## TCA cycle intermediates and related acids in brown adipose tissue of sedentary adult male F344 rats

These samples are brown adipose tissue from adult male Fischer 344 rats kept as sedentary controls alongside an 8-week progressive treadmill training program. Each control rat spent sessions on five days a week on a treadmill that was not moving. Metabolites were measured with a targeted GC-MS assay covering tricarboxylic acid cycle intermediates, lactate, glutamate, aspartate and 2-hydroxyglutarate, using isotope-labelled internal standards for quantification.

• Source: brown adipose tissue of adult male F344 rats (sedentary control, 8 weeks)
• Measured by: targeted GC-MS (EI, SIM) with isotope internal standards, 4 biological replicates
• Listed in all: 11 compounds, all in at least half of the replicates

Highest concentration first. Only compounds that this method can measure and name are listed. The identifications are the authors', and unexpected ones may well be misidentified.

• Lactic acid
• Glutamic acid
• Malic acid
• Aspartic acid
• Citric acid
• Fumaric acid
• Succinic acid
• Isocitric acid
• 2-Oxoglutaric acid
• cis-Aconitic acid
• 2-Hydroxyglutaric acid

Lactic acid dominates the panel, with glutamic acid, malic acid and aspartic acid next. Citrate and fumarate exceed succinate, isocitrate and 2-oxoglutarate, while cis-aconitate and 2-hydroxyglutarate are the least abundant analytes measured. Lactate in tissue extracts is sensitive to the time between dissection and freezing.